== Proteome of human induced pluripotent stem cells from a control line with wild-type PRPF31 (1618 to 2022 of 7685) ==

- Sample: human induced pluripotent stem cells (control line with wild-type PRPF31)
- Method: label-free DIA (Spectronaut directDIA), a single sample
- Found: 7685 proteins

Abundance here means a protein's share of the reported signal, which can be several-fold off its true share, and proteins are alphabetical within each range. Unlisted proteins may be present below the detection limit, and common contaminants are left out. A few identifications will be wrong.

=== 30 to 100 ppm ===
AACS; AASDHPPT; ABCF3; ACADVL; ACBD3; ACO1; ADAM10; ADD3.
AFDN; AGK; AGPS; AKR7A2; ALDH4A1; AMPD2; ANKRD17; ANXA3.
AP1M1; AP2S1; AP3D1; AP3M1; APP; ARF6; ARGLU1; ARHGEF16.
ARHGEF2; ARID1A; ARL1; ARL6IP1; ARL8B; ARMC6; ARMCX2; ARPC1B.
ARPP19; ASF1B; ASMTL; ASS1; ATOX1; ATP13A1; ATP5MK; ATP6AP2.
ATP6V0D1; ATP6V1H; ATXN7L3B; AURKB; BAZ1B; BDH2; BLVRA; CAB39.
CACHD1; CCS; CD276; CD81; CDC123; CDCA7L; CDIPT; CDV3.
CENPB; CFDP1; CHAMP1; CHMP1A; CHMP2A; CHPF; CIAO1; CKS1B.
CLEC16A; CLPX; CMAS; CMPK1; CMSS1; CNP; COLGALT1; COPS3.
COPS5; CPOX; CRK; CTBP1; CTDP1; CTNNA2; CUL2; CWC22.
CYRIB; DARS2; DCTN1; DCTN3; DCTPP1; DDAH1; DDX24; DDX41.
DDX52; DDX56; DHX36; DIABLO; DNAJA3; DNAJC2; DNAJC9; DNM3.
DPY30; DRG2; DTD1; DYNC1I2; DYNC1LI2; EDC3; EDC4; EIF2AK2.
EIF2B5; ELOVL5; ELP1; ELP3; EMD; EPN1; ERGIC1; ESRP1.
EXOSC10; EXOSC5; EXOSC6; EXOSC7; FABP3; FADD; FAF1; FAM162A.
FERMT2; FGF13; FLII; FLOT2; FTH1; FTL; FUS; GABARAPL2.
GCA; GIGYF2; GLS; GLYR1; GMDS; GMPPB; GNS; GOLM1.
GPD2; GPX8; GRB2; GSTM2; GTF3C1; GTF3C4; GTF3C5; HIBCH.
HIKESHI; HNRNPLL; HSDL1; HSPA14; HTATIP2; HYPK; IARS2; IDH3A.
ILK; IMPA1; INTS7; ITM2C; ITPK1; KIF4A; KIF5B; KNOP1.
KNTC1; KRR1; LARP4; LAS1L; LCMT1; LEMD3; LIG1; LIMA1.
LIPA; LPP; LSM1; LSM14A; LSR; MAGT1; MAPRE2; MBD3.
MBOAT7; MCU; MDC1; METAP2; MINK1; MMS19; MOB4; MOGS.
MORF4L2; MPST; MRPL11; MRPL18; MRPL19; MRPL2; MRPL21; MRPL22.
MRPL3; MRPL38; MRPL41; MRPL44; MRPL47; MRPL50; MRPL58; MRPS16.
MRPS18B; MRPS31; MRPS7; MTX1; MYADM; MYO1C; NAA25; NAPG.
NCAPH; NCOA5; NDUFA13; NDUFAF2; NDUFB10; NDUFB3; NDUFS6; NDUFS7.
NIFK; NLE1; NLRP2; NOB1; NOC4L; NOL11; NOL7; NOL8.
NOP14; NPTN; NUCKS1; NUDT16L1; NUFIP2; NUMA1; NUP37; NUP54.
NUP85; OGT; OPA1; ORMDL2; OTUD6B; OXCT1; PARD6B; PBRM1.
PCBD1; PCBP3; PCYT1A; PDK3; PDLIM5; PDS5A; PDXDC1; PFDN5.
PGM1; PGM2; PHF5A; PHF6; PLCB3; PLRG1; PNO1; PNPT1.
POLD2; POLDIP2; POLDIP3; POLR1G; POLR2A; POLR2C; POLR2E; POLR2I.
POLR2L; PPA2; PPIG; PPIL3; PPM1A; PPP1R12A; PPP1R7; PPP4C.
PPP4R3A; PPP5C; PPP6C; PPP6R3; PPT1; PRCP; PRIM1; PRKCI.
PRP4K; PRPF38A; PSMD5; PSMF1; PSMG1; PTCD3; PTGES2; PTPN11.
PTPN2; PUM2; PUM3; PUS1; PWP2; PYCR1; PYGB; QRICH1.
RAB13; RAB1A; RAB9A; RAD21; RAD50; RAVER1; RBM10; RBP1.
RIC8A; RIDA; RIF1; RNASEH2A; RNF181; RNF5; RSRC2; RSU1.
RTCA; RUNX3; SAMM50; SAP30BP; SART1; SCP2; SCRN1; SEC22B.
SEC23A; SEH1L; SEPTIN10; SERPINB9; SH3BGRL3; SIN3A; SKIC8; SLC38A1.
SLTM; SMAD4; SMPDL3B; SNAP23; SNX1; SNX2; SNX27; SNX5.
SPATS2L; SPCS3; SRPRA; SRSF4; STAT3; STAU2; STRN4; STUB1.
SUPT6H; TACC3; TBCC; TBCE; TBL3; TES; THOC2; THOC6.
TIAL1; TLE1; TMA16; TMEM43; TOMM5; TP53BP1; TRA2B; TRAPPC3.
TRIM24; TRIP11; TRIP13; TRMT112; TSPAN6; TUBG1; TWF2; TXLNA.
TXNL4A; UBA6; UBE2A; UBE2R2; UBL5; UBQLN2; UCHL3; UCHL5.
UNC119B; UPF3B; UQCRB; UROD; UTP18; UTP3; UTP4; VAPB.
VASP; VBP1; VPS26A; VPS4A; VPS4B; VRTN; VSNL1; WASL.
WBP2; WDHD1; WDR36; WDR44; XPNPEP1; XRCC1; YLPM1; YY1.
ZC3H11A; ZC3H4; ZMYM3; ZMYND8; ZNF638.